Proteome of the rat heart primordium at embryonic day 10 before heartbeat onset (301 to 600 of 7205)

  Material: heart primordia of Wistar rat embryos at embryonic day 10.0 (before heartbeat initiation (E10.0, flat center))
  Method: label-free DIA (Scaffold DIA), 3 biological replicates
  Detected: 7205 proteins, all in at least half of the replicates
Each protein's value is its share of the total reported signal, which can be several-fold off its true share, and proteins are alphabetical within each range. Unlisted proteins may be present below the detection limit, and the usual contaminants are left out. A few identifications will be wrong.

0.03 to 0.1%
Gene,Protein name
A1i3,Alpha-1-inhibitor 3
AABR07016623.1,60S ribosomal protein L28
Aars1,"Alanine--tRNA ligase, cytoplasmic"
Abce1,ATP-binding cassette subfamily E member 1
Acly,ATP-citrate synthase
Aco2,"Aconitate hydratase, mitochondrial"
Actn1,Alpha-actinin-1
Actr2,Actin-related protein 2
Adss,Adenylosuccinate synthetase isozyme 2
Ahsa1,Activator of Hsp90 ATPase activity 1
Akr1a1,Aldo-keto reductase family 1 member A1
Akr1b1,Aldo-keto reductase family 1 member B1
Aldh2,"Aldehyde dehydrogenase, mitochondrial"
Aldh9a1,4-trimethylaminobutyraldehyde dehydrogenase
Aldoa,Fructose-bisphosphate aldolase A
Anp32a,Acidic leucine-rich nuclear phosphoprotein 32 family member A
Anp32e,Acidic leucine-rich nuclear phosphoprotein 32 family member E
Apex1,DNA repair nuclease/redox regulator APEX1
Api5,Api5 protein
Apoa4,Apolipoprotein A-IV
Apob,Apolipoprotein B-100
Apoe,Apolipoprotein E
Arcn1,Coatomer subunit delta
Arid1a,AT-rich interaction domain 1A
Atp2a2,Sarcoplasmic/endoplasmic reticulum calcium ATPase 2
Atp5f1c,"ATP synthase F(1) complex subunit gamma, mitochondrial"
Atp5po,"ATP synthase peripheral stalk subunit OSCP, mitochondrial"
Atxn10,Ataxin-10
Bsg,Basigin
Bzw1,eIF5-mimic protein 2
Cacybp,Calcyclin-binding protein
Calm1,Calmodulin-1
Cap1,Adenylyl cyclase-associated protein 1
Capzb,F-actin-capping protein subunit beta
Carm1,Histone-arginine methyltransferase CARM1
Cdc37,Hsp90 co-chaperone Cdc37
Cdk1,Cyclin-dependent kinase 1
Cnn3,Calponin-3
Cnot1,"CCR4-NOT transcription complex, subunit 1"
Copb1,Coatomer subunit beta
Copb2,Coatomer subunit beta'
Crabp1,Cellular retinoic acid-binding protein 1
Cs,"Citrate synthase, mitochondrial"
Csde1,Cold shock domain-containing protein E1
Ctnna1,"Catenin (Cadherin associated protein), alpha 1"
Ctnnd1,"Catenin (Cadherin associated protein), delta 1 (Predicted), isoform CRA_a"
Ctps1,CTP synthase
D3ZFK7,Ribosomal_L23eN domain-containing protein
Dbn1,Drebrin
Ddx1,ATP-dependent RNA helicase DDX1
Ddx23,RNA helicase
Ddx39b,Spliceosome RNA helicase Ddx39b
Ddx6,RNA helicase
Des,Desmin
Dhx15,RNA helicase
Dnaja1,DnaJ homolog subfamily A member 1
Dnmt1,DNA (cytosine-5)-methyltransferase 1
Dpysl2,Dihydropyrimidinase-related protein 2
Eif3h,Eukaryotic translation initiation factor 3 subunit H
Eif3i,Eukaryotic translation initiation factor 3 subunit I
Eif3j,Eukaryotic translation initiation factor 3 subunit J
Eif3l,"Eukaryotic translation initiation factor 3, subunit 6 interacting protein"
Eif4a3,Eukaryotic initiation factor 4A-III
Eif4g2,"Eukaryotic translation initiation factor 4, gamma 2"
Eif4h,Eukaryotic translation initiation factor 4H
Eif5b,Eukaryotic translation initiation factor 5B
Elp1,Elongator complex protein 1
Etf1,Eukaryotic peptide chain release factor subunit 1
Ewsr1,RNA-binding protein EWS-like
Farsb,Phenylalanyl-tRNA synthetase beta subunit
Fbll1,Fibrillarin-like 1
Fga,Fibrinogen alpha chain
Fgb,Fibrinogen beta chain
Fgg,Fibrinogen gamma chain
Flnb,Filamin B
Flnc,Filamin-C
Fus,FUS RNA-binding protein
Galk1,Galactokinase 1
Ganab,Alpha glucosidase 2 alpha neutral subunit (Predicted)
Gars1,Glycine--tRNA ligase
Glrx3,Glutaredoxin-3
Glud1,"Glutamate dehydrogenase 1, mitochondrial"
Gmps,GMP synthase [glutamine-hydrolyzing]
Gstp1,Glutathione S-transferase P
Gtpbp4,GTP-binding protein 4
Hdgf,Hepatoma-derived growth factor
Hk2,Hexokinase-2
Hmgb3,Hmgb3 protein
Hnrnph1,Heterogeneous nuclear ribonucleoprotein H
Hnrnpr,Heterogeneous nuclear ribonucleoprotein R
Hpx,Hemopexin
Igf2bp2,Insulin-like growth factor 2 mRNA-binding protein 2
Igf2bp3,Insulin-like growth factor 2 mRNA-binding protein 3
Ilf2,Interleukin enhancer-binding factor 2
Ipo5,Importin 5
Jpt2,Jupiter microtubule associated homolog 2
Kars1,Lysine--tRNA ligase
L1td1,LINE-1 type transposase domain-containing 1
Lap3,Cytosol aminopeptidase
Lars,Leucyl-tRNA synthetase
Lmnb2,Lamin B2
LOC100360573,40S ribosomal protein S12
Map4,Microtubule-associated protein 4
Mapre1,Microtubule-associated protein RP/EB family member 1
Mcm6,DNA replication licensing factor MCM6
Mdn1,Midasin AAA ATPase 1
Mki67,Marker of proliferation Ki-67
Msh6,DNA mismatch repair protein
Msn,Moesin
Mthfd1l,Formyltetrahydrofolate synthetase
Myl6,Myosin light polypeptide 6
Naa15,"N(alpha)-acetyltransferase 15, NatA auxiliary subunit"
Nars,Asparagine--tRNA ligase
Nav1,Neuron navigator 1
Nedd4,E3 ubiquitin-protein ligase NEDD4
Nherf1,Na(+)/H(+) exchange regulatory cofactor NHE-RF1
Nme1,Nucleoside diphosphate kinase A
Nolc1,Nucleolar and coiled-body phosphoprotein 1
Nop2,NOP2 nucleolar protein
Nop56,NOP56 ribonucleoprotein
Npepps,Aminopeptidase
Nsun2,NOL1/NOP2/Sun domain family member 2
Nt5dc2,5'-nucleotidase domain-containing protein 2
Nudt5,ADP-sugar pyrophosphatase
Numa1,Nuclear mitotic apparatus protein 1
Nup205,Nucleoporin 205
Nup93,Nuclear pore complex protein Nup93
Ola1,Obg-like ATPase 1
Pabpc4,Polyadenylate-binding protein
Pcbp2,Poly(rC)-binding protein 2
Pdcd11,Programmed cell death 11
Pebp1,Phosphatidylethanolamine-binding protein 1
Pfas,Formylglycinamide ribonucleotide amidotransferase
Pfkl,"ATP-dependent 6-phosphofructokinase, liver type"
Plec,Plectin
Ppat,Amidophosphoribosyltransferase
Ppp2r1a,"Protein phosphatase 2 (Formerly 2A), regulatory subunit A (PR 65), alpha isoform, isoform CRA_a"
Prkcsh,Glucosidase 2 subunit beta
Psip1,PC4 and SFRS1-interacting protein
Psma1,Proteasome subunit alpha type-1
Psma3,Proteasome subunit alpha type-3
Psma5,Proteasome subunit alpha type-5
Psma7,Proteasome subunit alpha type-7
Psmb4,Proteasome subunit beta type-4
Psmb5,Proteasome subunit beta type-5
Psmc1,26S proteasome regulatory subunit 4
Psmc4,26S proteasome regulatory subunit 6B
Psmc6,"Proteasome 26S subunit, ATPase 6"
Psmd11,26S proteasome non-ATPase regulatory subunit 11
Psmd13,26S proteasome non-ATPase regulatory subunit 13
Psmd3,"Proteasome (Prosome, macropain) 26S subunit, non-ATPase, 3"
Psmd6,26S proteasome non-ATPase regulatory subunit 6
Ptbp1,Polypyrimidine tract-binding protein 1
Ptges3,Prostaglandin E synthase 3
Ptma,Prothymosin alpha
Qars1,Glutamine--tRNA ligase
Rab35,Ras-related protein Rab-35
Rab7a,Ras-related protein Rab-7a
Rad23b,UV excision repair protein RAD23 homolog B
Raly,RALY heterogeneous nuclear ribonucleoprotein
Rangap1,RAN GTPase-activating protein 1
Rbbp4,"RB-binding protein 4, chromatin-remodeling factor"
Rbbp7,Histone-binding protein RBBP7
Rbm25l1,RNA-binding motif protein 25-like 1
Rlc-a,Myosin regulatory light chain RLC-A
Rpl10a,Large ribosomal subunit protein uL1
Rpl14,Large ribosomal subunit protein eL14
Rpl21,Large ribosomal subunit protein eL21
Rpl34,Large ribosomal subunit protein eL34
Rpl36a,Large ribosomal subunit protein eL42
Rpn2,Dolichyl-diphosphooligosaccharide--protein glycosyltransferase subunit 2
Rps12,Small ribosomal subunit protein eS12
Rps27,Small ribosomal subunit protein eS27
Rrm1,Ribonucleoside-diphosphate reductase
Rtcb,RNA-splicing ligase RtcB homolog
Rtn4,Reticulon-4
Sall4,Sal-like protein 4
Sar1a,Inorganic diphosphatase
Sarnp,SAP domain-containing ribonucleoprotein
Sars1,"Serine--tRNA ligase, cytoplasmic"
Serpina1,Alpha-1-antiproteinase
Set,Protein SET
Slc2a3,"Solute carrier family 2, facilitated glucose transporter member 3"
Smarca5,"SWI/SNF related, matrix associated, actin dependent regulator of chromatin, subfamily a, member 5 (Predicted), isoform CRA_a"
Smc1a,Structural maintenance of chromosomes protein 1A
Smc2,Structural maintenance of chromosomes protein
Smc3,Structural maintenance of chromosomes protein 3
Smc4,Structural maintenance of chromosomes protein
Snrnp70,U1 small nuclear ribonucleoprotein 70 kDa
Snrpa1,Small nuclear ribonucleoprotein polypeptide A'
Snrpb,Small nuclear ribonucleoprotein-associated protein B
Snrpd1,Small nuclear ribonucleoprotein Sm D1
Snrpd3,Small nuclear ribonucleoprotein Sm D3
Snu13,NHP2-like protein 1
Son,SON DNA and RNA-binding protein
Sptb,Spectrin beta chain
Srsf3,"RCG61099, isoform CRA_c"
Ssrp1,FACT complex subunit SSRP1
Strap,Serine-threonine kinase receptor-associated protein
Sugt1,Protein SGT1 homolog
Sumo3,Small ubiquitin-related modifier 3
Sumo4,Small ubiquitin-related modifier
Syncrip,Heterogeneous nuclear ribonucleoprotein Q
Szt2,SZT2 subunit of KICSTOR complex
Tagln,Transgelin
Taldo1,Transaldolase
Tars1,"Threonine--tRNA ligase 1, cytoplasmic"
Thrap3,Thyroid hormone receptor-associated protein 3
Tjp1,Tight junction protein ZO-1
Tkt,Transketolase
Tln1,"RCG55135, isoform CRA_b"
Tmpo,"Lamina-associated polypeptide 2, isoform beta"
Tpi1,Triosephosphate isomerase
Tpm1,Tropomyosin alpha-1 chain
Tpm4,Tropomyosin alpha-4 chain
Tpp2,Tripeptidyl-peptidase 2
Tpt1,Translationally-controlled tumor protein
Tubb4b,Tubulin beta-4B chain
Tufm,"Elongation factor Tu, mitochondrial"
Txnrd1,"Thioredoxin reductase 1, cytoplasmic"
Ube2d3,Ubiquitin-conjugating enzyme E2 D3
Ube2i,SUMO-conjugating enzyme UBC9
Ubr4,E3 ubiquitin-protein ligase UBR4
Ugdh,UDP-glucose 6-dehydrogenase
Upf1,"UPF1, RNA helicase and ATPase"
Usp5,Ubiquitin carboxyl-terminal hydrolase
Vars1,Valine--tRNA ligase
Wdr1,WD repeat-containing protein 1
Xpo1,Exportin-1
Yars1,"Tyrosine--tRNA ligase, cytoplasmic"
Ywhab,14-3-3 protein beta/alpha
Ywhag,14-3-3 protein gamma
Ywhah,14-3-3 protein eta

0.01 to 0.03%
Gene,Name
A2m,Alpha-2-macroglobulin
AABR07060872.1,Ig-like domain-containing protein
Abcf1,ATP-binding cassette sub-family F member 1
Abcf2,ATP-binding cassette subfamily F member 2
Actl6a,Actin-like 6A
Aimp1,Aminoacyl tRNA synthetase complex-interacting multifunctional protein 1
Anxa2,Annexin A2
Arl3,ADP-ribosylation factor-like protein 3
Arpc2,Actin-related protein 2/3 complex subunit 2
Arpc4,Actin-related protein 2/3 complex subunit 4
Bpgm,Phosphoglycerate mutase
Cat,Catalase
Ckap5,Cytoskeleton-associated protein 5
Clic4,Chloride intracellular channel protein 4
Cndp2,Cytosolic non-specific dipeptidase
Cp,Ceruloplasmin
Cttn,Src substrate cortactin
Cul4b,Cullin 4B
Cxadr,Coxsackievirus and adenovirus receptor homolog
Dbi,Acyl-CoA-binding protein
Ddx18,RNA helicase
Ddx19b,RNA helicase
Ddx42,RNA helicase
Ddx46,Probable ATP-dependent RNA helicase DDX46
Eif3f,Eukaryotic translation initiation factor 3 subunit F
Fubp3,Far upstream element-binding protein 3
Gdi1,Rab GDP dissociation inhibitor alpha
Got1,"Aspartate aminotransferase, cytoplasmic"
Grb10,Growth factor receptor-bound protein 10
Hcfc1,Host cell factor 1
Hsd17b4,Peroxisomal multifunctional enzyme type 2
Ide,Insulin-degrading enzyme
Idh2,"Isocitrate dehydrogenase [NADP], mitochondrial"
Ipo4,Importin 4
Ipo7,Importin 7
Kif5b,Kinesin-1 heavy chain
Krt19,"Keratin, type I cytoskeletal 19"
Lonp1,"Lon protease homolog, mitochondrial"
Lrp2,Low-density lipoprotein receptor-related protein 2
Macroh2a1,Core histone macro-H2A.1
Map1b,Microtubule-associated protein 1B
Myef2,Myelin expression factor 2
Nat10,RNA cytidine acetyltransferase
Ndufs1,"NADH-ubiquinone oxidoreductase 75 kDa subunit, mitochondrial"
Nup153,Nuclear pore complex protein Nup153
Nup98,Nuclear pore complex protein Nup98-Nup96
Pafah1b1,Platelet-activating factor acetylhydrolase IB subunit alpha
Pls3,Plastin-3
Psmb2,Proteasome subunit beta type-2
Puf60,Poly(U)-binding-splicing factor PUF60
Rpa1,Replication protein A subunit
Rpl23,Large ribosomal subunit protein uL14
Rpl31,Large ribosomal subunit protein eL31
Rrp12,Ribosomal RNA-processing 12 homolog
Ruvbl1,RuvB-like 1
Sdha,"Succinate dehydrogenase [ubiquinone] flavoprotein subunit, mitochondrial"
Sec31a,Protein transport protein Sec31A
Shmt1,Serine hydroxymethyltransferase
Smarcc1,"SWI/SNF-related, matrix-associated, actin-dependent regulator of chromatin, subfamily c, member 1"
Sub1,Activated RNA polymerase II transcriptional coactivator p15
Tcerg1,Transcription elongation regulator 1
Txnl1,Thioredoxin-like protein 1
Uggt1,UDP-glucose:glycoprotein glucosyltransferase 1
Umps,OMPdecase
Uqcrc1,"Cytochrome b-c1 complex subunit 1, mitochondrial"
Uqcrc2,"Cytochrome b-c1 complex subunit 2, mitochondrial"
Usp9x,Ubiquitinyl hydrolase 1